Title: Tricarboxylic acid cycle intermediates and related organic acids in hippocampus of sedentary adult female F344 rats

Adult female F344 rats served as sedentary controls in an endurance exercise training study. For eight weeks they were placed on a stationary treadmill for short daily sessions, matching the handling of the trained animals without running. Hippocampus was collected, powdered and measured with a targeted panel of citric acid cycle intermediates and related acids, quantified against isotope-labelled standards.

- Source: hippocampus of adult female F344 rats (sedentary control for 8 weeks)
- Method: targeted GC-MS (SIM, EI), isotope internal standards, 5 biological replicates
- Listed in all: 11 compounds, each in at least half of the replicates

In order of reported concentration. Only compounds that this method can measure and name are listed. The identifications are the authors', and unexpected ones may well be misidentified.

- Lactic acid
- Glutamic acid
- Aspartic acid
- Malic acid
- Fumaric acid
- Citric acid
- Succinic acid
- 2-Oxoglutaric acid
- 2-Hydroxyglutaric acid
- Isocitric acid
- cis-Aconitic acid

Lactic acid leads the panel, which is typical of brain tissue, where glycolysis continues briefly after death before freezing. Glutamic and aspartic acid come next, consistent with glutamate's role as the main excitatory neurotransmitter and with aspartate's exchange with the cycle through transamination. The panel covers only a small set of targeted acids, so these ranks do not describe the tissue's wider metabolome.